Title: 5'-AMP-activated protein kinase subunit gamma-2 (Prkag2), Mus musculus

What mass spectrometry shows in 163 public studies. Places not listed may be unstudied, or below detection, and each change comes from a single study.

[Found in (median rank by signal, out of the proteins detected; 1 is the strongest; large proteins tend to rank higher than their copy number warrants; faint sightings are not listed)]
quadriceps muscle — no. 1100 of 4000 (1 study)
thoracic aorta — no. 2000 of 7900 (1 study)
right atrium — no. 1600 of 5500 (2 studies, 1600 to 1700)
spinal cord macrophages — no. 2100 of 8400 (1 study)
thalamus — no. 2300 of 8800 (1 study)
hippocampal neurons — no. 2200 of 7300 (2 studies, 1900 to 2400)
left atrium — no. 1800 of 5300 (2 studies, 1800 to 1900)
lens fiber cells — no. 1200 of 2400 (1 study)
marginal zone B cells — no. 1900 of 4900 (1 study)
splenic marginal zone B cells — no. 2000 of 4900 (1 study)
cortical neurons — no. 2400 of 6500 (4 studies, 1800 to 5600)
cultured hippocampal neurons — no. 2000 of 4400 (1 study)
primary neurons — no. 3000 of 9200 (1 study)
visceral adipose tissue — no. 3000 of 8700 (1 study)
hippocampus — no. 2300 of 5100 (26 studies, middle half 1900 to 2900)
corpus callosum — no. 2300 of 5100 (2 studies, 2000 to 2700)
subcutaneous adipose tissue — no. 3100 of 8700 (1 study)
brown adipose tissue — no. 2500 of 5700 (4 studies, 2200 to 4100)
ovary — no. 3000 of 7900 (1 study)
round spermatids — no. 2700 of 6100 (2 studies, 2600 to 2700)
midbrain — no. 2500 of 5100 (1 study)
brain — no. 2900 of 6300 (22 studies, middle half 2200 to 3400)
cortical cultures (Mus musculus with Human alphaherpesvirus 1) — no. 2400 of 4100 (1 study)
colon — no. 3500 of 8800 (3 studies, 3100 to 5100)
nucleus pulposus — no. 2400 of 4300 (1 study)
dorsal root ganglion — no. 3400 of 7900 (3 studies, 2400 to 3700)
cardiac outflow tract — no. 3000 of 6200 (1 study)
prefrontal cortex — no. 3000 of 6200 (3 studies, 2500 to 3300)
cerebral cortex — no. 3100 of 6600 (9 studies, middle half 2700 to 3900)
striatum — no. 2900 of 5700 (5 studies, 2200 to 4000)
cortical cultures — no. 2500 of 4200 (1 study)
kidney tubules — no. 3200 of 6600 (1 study)
posterior presomitic mesoderm — no. 3400 of 7400 (1 study)
spinal cord stem cell cultures — no. 2800 of 4900 (1 study)
spermatocytes — no. 3400 of 7000 (1 study)
sciatic nerve — no. 3400 of 6700 (4 studies, 2700 to 4500)
spermatogonia — no. 3600 of 7300 (1 study)
cortical astrocytes — no. 3500 of 6500 (1 study)
cortico-hippocampal neurons — no. 2600 of 3800 (1 study)
anterior presomitic mesoderm — no. 3700 of 7500 (1 study)
large intestine — no. 3700 of 7300 (1 study)
somites — no. 3800 of 7500 (1 study)
testis — no. 3900 of 7800 (4 studies, 3300 to 5600)
spleen B cells — no. 3300 of 5300 (1 study)
colon (Mus musculus with Citrobacter rodentium) — no. 3100 of 4700 (1 study)
cortex — no. 3400 of 5400 (2 studies, 2800 to 4000)
glomeruli — no. 4500 of 9700 (1 study)
cerebellum — no. 3900 of 7000 (2 studies, 3800 to 4000)
microglia — no. 4400 of 8500 (2 studies, 2000 to 6700)
nucleus accumbens — no. 3500 of 5400 (1 study)
adipose tissue — no. 3900 of 6500 (1 study)
LM3 cells — no. 3700 of 5800 (1 study)
B cells — no. 3900 of 6000 (1 study)
MH22a cells — no. 4000 of 6300 (1 study)
intestine — no. 4500 of 7800 (2 studies, 4100 to 4900)
hypothalamus — no. 4000 of 6300 (3 studies, 2400 to 4200)
stomach — no. 4400 of 7700 (3 studies, 3600 to 5000)
kidney — no. 4100 of 6600 (7 studies, 3100 to 5500)
small intestine — no. 4200 of 6900 (1 study)
mini-oocytes — no. 4000 of 6000 (1 study)
MIN6 cells — no. 4700 of 8300 (1 study)
forebrain — no. 4500 of 7600 (1 study)
hepatoma cells — no. 4800 of 8600 (1 study)
CD4+ T cells — no. 4400 of 7100 (1 study)
liver — no. 4300 of 6600 (13 studies, middle half 3800 to 4700)
IMG microglial cells — no. 4800 of 8300 (1 study)
embryonic fibroblasts — no. 4800 of 7900 (4 studies, 3400 to 5600)
podocytes — no. 4800 of 7400 (1 study)
NIH-3T3 cells — no. 4600 of 6800 (1 study)
colon epithelial cells — no. 5000 of 7700 (1 study)
lung — no. 5500 of 9400 (2 studies, 4900 to 6200)
blood progenitor cells — no. 5600 of 8300 (1 study)
kidney glomerulus — no. 5800 of 8800 (1 study)

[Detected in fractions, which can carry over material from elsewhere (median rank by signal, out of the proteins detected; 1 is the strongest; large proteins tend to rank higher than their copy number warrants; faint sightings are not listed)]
hippocampus, cytosol — no. 2000 of 7800 (1 study)
hippocampus, synaptosomes — no. 2100 of 8100 (1 study)
cerebral cortex, synaptoneurosomes — no. 2400 of 8600 (1 study)
cerebral cortex, synaptosomes — no. 2300 of 8100 (1 study)

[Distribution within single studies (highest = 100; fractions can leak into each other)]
right atrium 100, left atrium 69, right ventricle 2
brain 100, liver 44, kidney 40
brain 100, liver 56, kidney 53
dorsal root ganglion 100, sciatic nerve 68, dorsal spinal cord 67, paw skin 15

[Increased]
primary B cells from mouse lymph nodes; MYCi361 vs untreated, both activated: 2.3× (n=3)
FACS-sorted blood progenitor cells from mice; GATA-2 -77 enhancer mutant vs wild type: 2.4× (n=3)
mouse EPP2 pancreatic cancer cells with doxycycline-induced Cas9; Ctu1 knockout vs control, both with 50 nM rapamycin: 1.5× (n=5)
mouse embryonic stem cell-derived gastruloids; 96 h vs 0 h: quantified only in 96 h (n=3)
mouse embryonic stem cell-derived gastruloids; 120 h vs 0 h: quantified only in 120 h (n=3)
hearts of mice; AAV wild-type Rbm20 vs PBS, in wild-type mice: 2.3× (n=4)
sorted male germ cells from mouse testis; early diplotene vs late pachytene spermatocytes: 2.3× (n=3)

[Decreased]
primary B cells from mouse lymph nodes; activated vs naive: 1.9× (n=3)
CD19+ B cells sorted from lymph nodes of adult C57BL/6 mice; LPS and IL-4 (24 h) vs naive: 2× (n=3)
B cells purified from lymph nodes of adult C57BL/6 mice; anti-IgM (40 h) vs naive: 7.9× (n=3)
B cells purified from lymph nodes of adult C57BL/6 mice; anti-IgM + anti-CD40 (40 h) vs naive: 3.3× (n=3)
B cells purified from lymph nodes of adult C57BL/6 mice; anti-IgM + anti-CD40 + IL-4 (40 h) vs naive: 3.3× (n=3)
B cells purified from lymph nodes of adult C57BL/6 mice; anti-IgM + IL-4 (40 h) vs naive: 2.8× (n=3)
brain of C57BL/6J mice; 4 weeks vs 1 week of age: 1.6× (n=9)
allograft tumors of mouse melanoma cells grown in C57BL/6 mice; Ndufs4 knockout vs non-targeting control: 1.5× (n=4)
primary hepatocytes isolated from liver of adult male C57BL/6NTac mice and 2D-cultured vs liver of adult male C57BL/6NTac mice; 24 h 2D culture of primary hepatocytes vs whole liver: quantified only in Liver (n=8)
proximal colon of mice; treated vs untreated: 1.5× (n=8)
RAW264.7-Dox-Cas9 mouse macrophage cells with Cas9 induced by doxycycline; LPS vs untreated, in ROSA control knockout cells: 2.2× (n=3)
back skin of adult mice; imiquimod with vehicle gel vs vehicle gel only: 1.9× (n=6)
testis of six-week-old male C57 mice; NHWD870 (4 mg/kg, 3 weeks) vs untreated: 1.3× (n=3)

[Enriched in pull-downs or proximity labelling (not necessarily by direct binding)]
immunoprecipitates from lysed sciatic dorsal root ganglia of adult mice; AMPK-alpha pull-down vs normal IgG pull-down, after sham injury: 8× (n=2)
immunoprecipitates from lysed sciatic dorsal root ganglia of adult mice; AMPK-alpha pull-down vs normal IgG pull-down, after sciatic nerve axotomy: 53× (n=2)
streptavidin pull-downs of EdU-labelled DNA-bound proteins from murine polyomavirus-infected C57 mouse embryonic fibroblasts; EdU pulse-chase (2 h) vs DMSO control with 2 h chase: quantified only in Chase EdU (n=5)

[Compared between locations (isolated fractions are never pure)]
extracellular vesicles from mouse 4T1 breast cancer cells; MoVes vs large EVs: 1.6× lower (n=3)
Mus musculus; brain capillary fraction vs whole brain lysate: 3× lower (n=4)
Mus musculus; hippocampus vs cerebral cortex: 1.6× higher (n=16)
Mus musculus; kidney vs brain: 2.5× lower (n=2)
Mus musculus; kidney vs brain: 1.9× lower (n=2)
Mus musculus; liver vs brain: 2.3× lower (n=2)
Mus musculus; liver vs brain: 1.8× lower (n=2)
heart tissue of mice; right atrium vs right ventricle: 53× higher (n=3)

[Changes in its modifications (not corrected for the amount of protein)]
S113 phosphorylation (Q91WG5): mouse 3T3-L1 adipocytes differentiated in culture; insulin (100 nM, 10 min) vs no insulin, in control cells: 8× higher (n=6)
S113 phosphorylation (Q91WG5): mouse 3T3-L1 adipocytes differentiated in culture; insulin (100 nM, 10 min) vs no insulin, in chronic insulin-treated cells: 8.1× higher (n=4)
S113 phosphorylation (Q91WG5): mouse 3T3-L1 adipocytes differentiated in culture; insulin (100 nM, 10 min) vs no insulin, in dexamethasone-treated cells: 9.1× higher (n=4)
S113 phosphorylation (Q91WG5): mouse 3T3-L1 adipocytes differentiated in culture; insulin (100 nM, 10 min) vs no insulin, in MPQ-treated cells: 4.9× higher (n=4)
S113 phosphorylation (Q91WG5): mouse 3T3-L1 adipocytes differentiated in culture; insulin (100 nM, 10 min) vs no insulin, in antimycin A-treated cells: 5.2× higher (n=4)
S117 phosphorylation (Q91WG5): 3T3-L1 adipocytes differentiated in culture from fibroblasts; insulin stimulation vs no insulin, both untreated: 4.2× higher (n=4)
S117 phosphorylation (Q91WG5): mouse 3T3-L1 adipocytes differentiated in culture; insulin (100 nM, 10 min) vs no insulin, in control cells: 7.3× higher (n=6)
S117 phosphorylation (Q91WG5): mouse 3T3-L1 adipocytes differentiated in culture; insulin (100 nM, 10 min) vs no insulin, in chronic insulin-treated cells: 10× higher (n=4)
S117 phosphorylation (Q91WG5): mouse 3T3-L1 adipocytes differentiated in culture; insulin (100 nM, 10 min) vs no insulin, in dexamethasone-treated cells: 9.1× higher (n=4)
S117 phosphorylation (Q91WG5): mouse 3T3-L1 adipocytes differentiated in culture; insulin (100 nM, 10 min) vs no insulin, in MPQ-treated cells: 7.7× higher (n=4); this study has 2 more such comparisons
S117 phosphorylation (Q91WG5): hippocampus of adult male C57BL/6N mice; pilocarpine-induced status epilepticus vs mock treatment, both 4 h after, diazepam given to both: 1.4× higher (n=4)
S117 phosphorylation (Q91WG5): hippocampus of adult male C57BL/6N mice; pilocarpine-induced status epilepticus vs mock treatment, both 24 h after, diazepam given to both: 1.4× higher (n=4)
S122 phosphorylation (Q91WG5): 3T3-L1 adipocytes differentiated in culture from fibroblasts; insulin stimulation vs no insulin, both untreated: 1.8× higher (n=4)
S122 phosphorylation (Q91WG5): mouse 3T3-L1 adipocytes differentiated in culture; insulin (100 nM, 10 min) vs no insulin, in MPQ-treated cells: 1.7× higher (n=4)
S122 phosphorylation (Q91WG5): mouse 3T3-L1 adipocytes differentiated in culture; insulin (100 nM, 10 min) vs no insulin, in antimycin A-treated cells: 1.5× higher (n=4)
S135 phosphorylation (Q91WG5): 3T3-L1 adipocytes differentiated in culture from fibroblasts; insulin stimulation vs no insulin, both untreated: 2.8× higher (n=4)
S135 phosphorylation (Q91WG5): mouse 3T3-L1 adipocytes differentiated in culture; insulin (100 nM, 10 min) vs no insulin, in control cells: 20× higher (n=6)
S135 phosphorylation (Q91WG5): mouse 3T3-L1 adipocytes differentiated in culture; insulin (100 nM, 10 min) vs no insulin, in MPQ-treated cells: quantified only in MPQ insulin (n=4)
S135 phosphorylation (Q91WG5): mouse 3T3-L1 adipocytes differentiated in culture; chronic insulin vs untreated, both insulin-stimulated: 3× lower (n=4)
S135 phosphorylation (Q91WG5): mouse 3T3-L1 adipocytes differentiated in culture; TNF vs untreated, both insulin-stimulated: 2.2× lower (n=4)
S143 phosphorylation (Q91WG5): 3T3-L1 adipocytes differentiated in culture from fibroblasts; insulin stimulation vs no insulin, both untreated: 17× higher (n=4)
S143 phosphorylation (Q91WG5): mouse 3T3-L1 adipocytes differentiated in culture; TNF vs untreated, both insulin-stimulated: 1.8× lower (n=4)
S157 phosphorylation (Q91WG5): mouse 3T3-L1 adipocytes differentiated in culture; insulin (100 nM, 10 min) vs no insulin, in dexamethasone-treated cells: quantified only in dex insulin (n=4)
S157 phosphorylation (Q91WG5): mouse 3T3-L1 adipocytes differentiated in culture; insulin (100 nM, 10 min) vs no insulin, in MPQ-treated cells: quantified only in MPQ insulin (n=4)
S158 phosphorylation (Q91WG5): mouse 3T3-L1 adipocytes differentiated in culture; insulin (100 nM, 10 min) vs no insulin, in dexamethasone-treated cells: quantified only in dex insulin (n=4)
S161 phosphorylation (Q91WG5): 3T3-L1 adipocytes differentiated in culture from fibroblasts; BCNU and auranofin (2 h) vs untreated, both without insulin: 4.1× higher (n=4)
S196 phosphorylation (Q91WG5): 3T3-L1 adipocytes differentiated in culture from fibroblasts; insulin stimulation vs no insulin, both untreated: 3.2× higher (n=4)
S196 phosphorylation (Q91WG5): mouse 3T3-L1 adipocytes differentiated in culture; insulin (100 nM, 10 min) vs no insulin, in control cells: 2.3× higher (n=6)
S196 phosphorylation (Q91WG5): mouse 3T3-L1 adipocytes differentiated in culture; insulin (100 nM, 10 min) vs no insulin, in dexamethasone-treated cells: 2.7× higher (n=4)
S196 phosphorylation (Q91WG5): mouse 3T3-L1 adipocytes differentiated in culture; insulin (100 nM, 10 min) vs no insulin, in MPQ-treated cells: 2.2× higher (n=4)
S196 phosphorylation (Q91WG5): mouse 3T3-L1 adipocytes differentiated in culture; insulin (100 nM, 10 min) vs no insulin, in antimycin A-treated cells: 2.1× higher (n=4); this study has 5 more such comparisons
S65 phosphorylation (Q91WG5): mouse 3T3-L1 adipocytes differentiated in culture; chronic insulin vs untreated, both insulin-stimulated: 3× lower (n=4)
S65 phosphorylation (Q91WG5): liver of mice; AgRP neuron-activating transgene vs control genotype, both with intact Npy, 4 h stimulation: 2.3× lower (n=6)
S69 phosphorylation (Q91WG5): mouse 3T3-L1 adipocytes differentiated in culture; insulin (100 nM, 10 min) vs no insulin, in control cells: quantified only in control insulin (n=6)
S71 phosphorylation (Q91WG5): mouse 3T3-L1 adipocytes differentiated in culture; insulin (100 nM, 10 min) vs no insulin, in control cells: 2.9× higher (n=6)
S71 phosphorylation (Q91WG5): mouse 3T3-L1 adipocytes differentiated in culture; insulin (100 nM, 10 min) vs no insulin, in TNF-treated cells: 5.2× higher (n=4)
S71 phosphorylation (Q91WG5): mouse 3T3-L1 adipocytes differentiated in culture; insulin (100 nM, 10 min) vs no insulin, in antimycin A-treated cells: 3.7× higher (n=4)
S71 phosphorylation (Q91WG5): hippocampus of adult male C57BL/6N mice; pilocarpine-induced status epilepticus vs mock treatment, both 24 h after, diazepam given to both: 1.4× higher (n=4)
S86 phosphorylation (Q91WG5): mouse 3T3-L1 adipocytes differentiated in culture; TNF vs untreated, both insulin-stimulated: 1.7× lower (n=4)
S86 phosphorylation (Q91WG5): hippocampus of adult male C57BL/6N mice; pilocarpine-induced status epilepticus vs mock treatment, both 4 h after, diazepam given to both: 1.5× higher (n=4)
S86 phosphorylation (Q91WG5): hippocampus of adult male C57BL/6N mice; pilocarpine-induced status epilepticus vs mock treatment, both 24 h after, diazepam given to both: 1.6× higher (n=4)
S87 phosphorylation (Q91WG5): mouse 3T3-L1 adipocytes differentiated in culture; insulin (100 nM, 10 min) vs no insulin, in dexamethasone-treated cells: 2× higher (n=4)
S87 phosphorylation (Q91WG5): hippocampus of adult male C57BL/6N mice; pilocarpine-induced status epilepticus vs mock treatment, both 24 h after, diazepam given to both: 1.5× higher (n=4)
S87 phosphorylation (Q91WG5): quiescent primary lung fibroblasts from mice, grown to confluence in culture; 450 mOsm/l medium vs 350 mOsm/l control, both at 37 °C: 1.5× lower (n=2)
S90 phosphorylation (Q91WG5): hippocampus of adult male C57BL/6N mice; pilocarpine-induced status epilepticus vs mock treatment, both 4 h after, diazepam given to both: 1.5× higher (n=4)
S90 phosphorylation (Q91WG5): hippocampus of adult male C57BL/6N mice; pilocarpine-induced status epilepticus vs mock treatment, both 24 h after, diazepam given to both: 1.8× higher (n=4)
S90 phosphorylation (Q91WG5): liver of mice; long-acting glucagon analogue vs vehicle, wild type on high-fat diet: 8.6× lower (n=4)
T142 phosphorylation (Q91WG5): mouse 3T3-L1 adipocytes differentiated in culture; insulin (100 nM, 10 min) vs no insulin, in control cells: 7.6× lower (n=6)
T142 phosphorylation (Q91WG5): mouse 3T3-L1 adipocytes differentiated in culture; chronic insulin vs untreated, both insulin-stimulated: 14× higher (n=4)
T142 phosphorylation (Q91WG5): mouse 3T3-L1 adipocytes differentiated in culture; TNF vs untreated, both insulin-stimulated: 7× higher (n=4)
T142 phosphorylation (Q91WG5): mouse 3T3-L1 adipocytes differentiated in culture; antimycin A vs untreated, both insulin-stimulated: 7.5× higher (n=4)
T165 phosphorylation (Q91WG5): 3T3-L1 adipocytes differentiated in culture from fibroblasts; BCNU and auranofin (2 h) vs untreated, both without insulin: 2.7× higher (n=4)
T97 phosphorylation (Q91WG5): hippocampus of adult male C57BL/6N mice; pilocarpine-induced status epilepticus vs mock treatment, both 24 h after, diazepam given to both: 1.4× higher (n=4)